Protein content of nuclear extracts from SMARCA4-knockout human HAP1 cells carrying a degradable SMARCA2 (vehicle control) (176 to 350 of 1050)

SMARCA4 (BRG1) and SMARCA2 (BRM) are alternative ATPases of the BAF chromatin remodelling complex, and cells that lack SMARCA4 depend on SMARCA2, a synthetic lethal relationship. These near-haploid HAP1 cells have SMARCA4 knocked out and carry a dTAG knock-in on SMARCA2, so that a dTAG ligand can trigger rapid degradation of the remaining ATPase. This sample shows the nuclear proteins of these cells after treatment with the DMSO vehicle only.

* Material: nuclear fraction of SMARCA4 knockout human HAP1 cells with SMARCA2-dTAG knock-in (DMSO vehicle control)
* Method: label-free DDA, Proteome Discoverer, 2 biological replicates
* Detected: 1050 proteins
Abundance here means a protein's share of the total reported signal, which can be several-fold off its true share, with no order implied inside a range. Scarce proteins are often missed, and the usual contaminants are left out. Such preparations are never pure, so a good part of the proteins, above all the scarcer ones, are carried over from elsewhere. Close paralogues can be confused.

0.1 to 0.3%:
gene	protein	usual_location
KPNB1	Importin subunit beta-1	cytoplasm and nucleus
MCM3	DNA replication licensing factor MCM3	nucleus and chromosome
MCM6	DNA replication licensing factor MCM6	nucleus and chromosome
RBM39	RNA-binding protein 39	nucleus
TJP1	Tight junction protein 1	cell membrane and cell junction
TMPO	Lamina-associated polypeptide 2, isoform alpha	nucleus and chromosome
VCP	Transitional endoplasmic reticulum ATPase	cytoplasm and cytosol
VRK1	Serine/threonine-protein kinase VRK1	nucleus and cytoplasm

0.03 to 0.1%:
symbol	name	usual_location
ADAR	Double-stranded RNA-specific adenosine deaminase	cytoplasm and nucleus
AFDN	Afadin	cell junction and adherens junction
AIFM1	Apoptosis-inducing factor 1, mitochondrial	mitochondrion and cytoplasm
CCAR1	Cell division cycle and apoptosis regulator protein 1	cytoplasm and perinuclear region
CCT3	T-complex protein 1 subunit gamma	cytoplasm
CCT8	T-complex protein 1 subunit theta	cytoplasm and cytoskeleton
CDC73	Parafibromin	nucleus
CDK1	Cyclin-dependent kinase 1	nucleus and cytoplasm
CEBPZ	CCAAT/enhancer-binding protein zeta	nucleus
CENPF	Centromere protein F	cytoplasm and perinuclear region
CHERP	Calcium homeostasis endoplasmic reticulum protein	cytoplasm and perinuclear region
CHLSN	Protein cholesin	secreted
CHTOP	Chromatin target of PRMT1 protein	nucleus and nucleolus
CKAP5	Cytoskeleton-associated protein 5	cytoplasm and cytoskeleton
CLASP1	CLIP-associating protein 1	cytoplasm and cytoskeleton
CORO1B	Coronin-1B	cytoplasm and cytoskeleton
CPSF1	Cleavage and polyadenylation specificity factor subunit 1	nucleus and nucleoplasm
CSTF3	Cleavage stimulation factor subunit 3	nucleus
CTTN	Src substrate cortactin	cytoplasm and cytoskeleton
DAZAP1	DAZ-associated protein 1	cytoplasm and nucleus
DDX24	ATP-dependent RNA helicase DDX24	cytoplasm and nucleus
DDX39B	Spliceosome RNA helicase DDX39B	nucleus and cytoplasm
DDX46	Probable ATP-dependent RNA helicase DDX46	nucleus and cajal body
DDX47	Probable ATP-dependent RNA helicase DDX47	nucleus and nucleolus
DIDO1	Death-inducer obliterator 1	cytoplasm and nucleus
DPYSL2	Dihydropyrimidinase-related protein 2	cytoplasm and cytosol
EIF2S1	Eukaryotic translation initiation factor 2 subunit 1	cytoplasm and stress granule
EML4	Echinoderm microtubule-associated protein-like 4	cytoplasm and cytoskeleton
EXOSC10	Exosome complex component 10	cytoplasm and nucleus
FEN1	Flap endonuclease 1	nucleus and nucleolus
FSCN1	Fascin	cytoplasm and cytosol
FUBP3	Far upstream element-binding protein 3	nucleus
GLYR1	Cytokine-like nuclear factor N-PAC	nucleus and chromosome
GNL3	Guanine nucleotide-binding protein-like 3	nucleus and nucleolus
GTF3C1	General transcription factor 3C polypeptide 1	nucleus
GTPBP4	GTP-binding protein 4	nucleus and nucleolus
H2BC18	Histone H2B type 2-F	nucleus and chromosome
HADHA	Trifunctional enzyme subunit alpha, mitochondrial	mitochondrion
HCFC1	Host cell factor 1	cytoplasm and nucleus
HMGB1	High mobility group protein B1	nucleus and chromosome
HMGB3	High mobility group protein B3	nucleus and chromosome
HMGN1	Non-histone chromosomal protein HMG-14	nucleus and cytoplasm
HNRNPF	Heterogeneous nuclear ribonucleoprotein F	nucleus and nucleoplasm
HNRNPUL2	Heterogeneous nuclear ribonucleoprotein U-like protein 2	nucleus
HSP90AB1	Heat shock protein HSP 90-beta	cytoplasm and melanosome
HSPA1B	Heat shock 70 kDa protein 1B	cytoplasm and cytoskeleton
HSPA5	Endoplasmic reticulum chaperone BiP	endoplasmic reticulum and melanosome
HSPA9	Stress-70 protein, mitochondrial	mitochondrion and nucleus
IGF2BP1	Insulin-like growth factor 2 mRNA-binding protein 1	nucleus and cytoplasm
IK	Protein Red	nucleus and nucleoplasm
KIF2A	Kinesin-like protein KIF2A	cytoplasm and cytoskeleton
KIF2C	Kinesin-like protein KIF2C	cytoplasm and cytoskeleton
KIF4A	Chromosome-associated kinesin KIF4A	nucleus and cytoplasm
KIFC1	Kinesin-like protein KIFC1	nucleus and cytoplasm
KNOP1	Lysine-rich nucleolar protein 1	nucleus and nucleolus
LIG3	DNA ligase 3	mitochondrion and nucleus
LIMA1	LIM domain and actin-binding protein 1	cytoplasm and cell junction
MAGOH	Protein mago nashi homolog	nucleus and cytoplasm
MCM4	DNA replication licensing factor MCM4	nucleus and chromosome
MPRIP	Myosin phosphatase Rho-interacting protein	cytoplasm and cytoskeleton
MTREX	Exosome RNA helicase MTR4	nucleus and nucleoplasm
MYEF2	Myelin expression factor 2	nucleus
MYL6	Myosin light polypeptide 6	
NCOA5	Nuclear receptor coactivator 5	nucleus
NHP2	H/ACA ribonucleoprotein complex subunit 2	nucleus and nucleolus
NKRF	NF-kappa-B-repressing factor	nucleus and nucleolus
NOL6	Nucleolar protein 6	nucleus and nucleolus
NPM3	Nucleoplasmin-3	nucleus and nucleolus
PABPC1	Polyadenylate-binding protein 1	cytoplasm and stress granule
PABPN1	Polyadenylate-binding protein 2	nucleus and cytoplasm
PAF1	RNA polymerase II-associated factor 1 homolog	nucleus
PELP1	Proline-, glutamic acid- and leucine-rich protein 1	nucleus and nucleolus
PES1	Pescadillo homolog	nucleus and nucleolus
PHB1	Prohibitin 1	mitochondrion and nucleus
PHB2	Prohibitin-2	mitochondrion and cytoplasm
PLK1	Serine/threonine-protein kinase PLK1	nucleus and chromosome
PLRG1	Pleiotropic regulator 1	nucleus
PLS3	Plastin-3	cytoplasm
POLR1E	DNA-directed RNA polymerase I subunit RPA49	nucleus and nucleolus
POLR2A	DNA-directed RNA polymerase II subunit RPB1	nucleus and cytoplasm
POLR2H	DNA-directed RNA polymerases I, II, and III subunit RPABC3	nucleus and nucleolus
PRPF3	U4/U6 small nuclear ribonucleoprotein Prp3	nucleus
PRPF31	U4/U6 small nuclear ribonucleoprotein Prp31	nucleus and cajal body
PRPF4	U4/U6 small nuclear ribonucleoprotein Prp4	nucleus
PSPC1	Paraspeckle component 1	nucleus and nucleolus
PUF60	Poly(U)-binding-splicing factor PUF60	nucleus
RAD50	DNA repair protein RAD50	nucleus and chromosome
RAI14	Ankycorbin	cytoplasm and cytoskeleton
RANBP2	E3 SUMO-protein ligase RanBP2	nucleus and nuclear pore complex
RBBP4	Histone-binding protein RBBP4	nucleus and chromosome
RBM12B	RNA-binding protein 12B	
RBM15	RNA-binding protein 15	nucleus and nucleoplasm
RBM3	RNA-binding protein 3	nucleus and cytoplasm
RBM8A	RNA-binding protein 8A	nucleus and cytoplasm
RFC4	Replication factor C subunit 4	nucleus
RIF1	Telomere-associated protein RIF1	nucleus and chromosome
RNPS1	RNA-binding protein with serine-rich domain 1	nucleus and cytoplasm
RPL10A	Large ribosomal subunit protein uL1	cytoplasm
RPL11	Large ribosomal subunit protein uL5	nucleus and nucleolus
RPL12	Large ribosomal subunit protein uL11	cytoplasm
RPL13	Large ribosomal subunit protein eL13	cytoplasm
RPL14	Large ribosomal subunit protein eL14	cytoplasm
RPL15	Large ribosomal subunit protein eL15	cytoplasm
RPL17	Large ribosomal subunit protein uL22	cytoplasm
RPL18	Large ribosomal subunit protein eL18	cytoplasm and cytosol
RPL18A	Large ribosomal subunit protein eL20	cytoplasm
RPL30	Large ribosomal subunit protein eL30	cytoplasm
RPL31	Large ribosomal subunit protein eL31	cytoplasm
RPL35A	Large ribosomal subunit protein eL33	cytoplasm
RPL38	Large ribosomal subunit protein eL38	cytoplasm
RPL6	Large ribosomal subunit protein eL6	cytoplasm and cytosol
RPL8	Large ribosomal subunit protein uL2	cytoplasm
RPLP0	Large ribosomal subunit protein uL10	nucleus and cytoplasm
RPS14	Small ribosomal subunit protein uS11	cytoplasm and nucleus
RPS18	Small ribosomal subunit protein uS13	cytoplasm
RPS19	Small ribosomal subunit protein eS19	cytoplasm and nucleus
RPS4X	Small ribosomal subunit protein eS4, X isoform	cytoplasm and nucleus
RPS8	Small ribosomal subunit protein eS8	cytoplasm and membrane
RRBP1	Ribosome-binding protein 1	endoplasmic reticulum
RRP9	U3 small nucleolar RNA-interacting protein 2	nucleus and nucleolus
RTCB	RNA-splicing ligase RtcB homolog	nucleus and cytoplasm
RUVBL1	RuvB-like 1	nucleus and nucleoplasm
SAFB2	Scaffold attachment factor B2	cytoplasm and nucleus
SEPTIN9	Septin-9	cytoplasm and cytoskeleton
SERBP1	SERPINE1 mRNA-binding protein 1	cytoplasm and nucleus
SF1	Splicing factor 1	nucleus
SF3A3	Splicing factor 3A subunit 3	nucleus
SIN3A	Paired amphipathic helix protein Sin3a	nucleus and nucleolus
SMARCA1	SWI/SNF-related matrix-associated actin-dependent regulator of chromatin subfamily A member 1	nucleus and chromosome
SMC1A	Structural maintenance of chromosomes protein 1A	nucleus and chromosome
SMC3	Structural maintenance of chromosomes protein 3	nucleus and chromosome
SND1	Staphylococcal nuclease domain-containing protein 1	cytoplasm and nucleus
SNRPA1	U2 small nuclear ribonucleoprotein A'	nucleus
SNRPC	U1 small nuclear ribonucleoprotein C	nucleus
SNRPF	Small nuclear ribonucleoprotein F	cytoplasm and cytosol
SNRPG	Small nuclear ribonucleoprotein G	cytoplasm and cytosol
SPAG5	Sperm-associated antigen 5	cytoplasm and cytoskeleton
SPTBN2	Spectrin beta chain, non-erythrocytic 2	cytoplasm and cytoskeleton
SRP9	Signal recognition particle 9 kDa protein	cytoplasm
SRRM1	Serine/arginine repetitive matrix protein 1	nucleus
SRSF2	Serine/arginine-rich splicing factor 2	nucleus and nucleoplasm
SRSF5	Serine/arginine-rich splicing factor 5	nucleus
SUB1	Activated RNA polymerase II transcriptional coactivator p15	nucleus
SUGP2	SURP and G-patch domain-containing protein 2	nucleus
SUPT5H	Transcription elongation factor SPT5	nucleus
SUPT6H	Transcription elongation factor SPT6	nucleus
SYMPK	Symplekin	cytoplasm and cytoskeleton
TARDBP	TAR DNA-binding protein 43	nucleus and cytoplasm
TFAM	Transcription factor A, mitochondrial	mitochondrion
THOC1	THO complex subunit 1	nucleus and nucleoplasm
THOC2	THO complex subunit 2	nucleus and cytoplasm
TOP2B	DNA topoisomerase 2-beta	nucleus and nucleolus
TP53BP1	TP53-binding protein 1	nucleus and chromosome
TPM1	Tropomyosin alpha-1 chain	cytoplasm and cytoskeleton
TPM3	Tropomyosin alpha-3 chain	cytoplasm and cytoskeleton
TPM4	Tropomyosin alpha-4 chain	cytoplasm and cytoskeleton
TRA2A	Transformer-2 protein homolog alpha	nucleus
TRIM28	Transcription intermediary factor 1-beta	nucleus
TRIP12	E3 ubiquitin-protein ligase TRIP12	nucleus and nucleoplasm
U2AF1	Splicing factor U2AF 35 kDa subunit	nucleus
USP39	Ubiquitin carboxyl-terminal hydrolase 39	nucleus
WBP11	WW domain-binding protein 11	nucleus and cytoplasm
WDR18	WD repeat-containing protein 18	nucleus and nucleolus
WDR33	pre-mRNA 3' end processing protein WDR33	nucleus
XRN2	5'-3' exoribonuclease 2	nucleus and nucleolus
ZC3H11A	Zinc finger CCCH domain-containing protein 11A	nucleus
ZC3H18	Zinc finger CCCH domain-containing protein 18	nucleus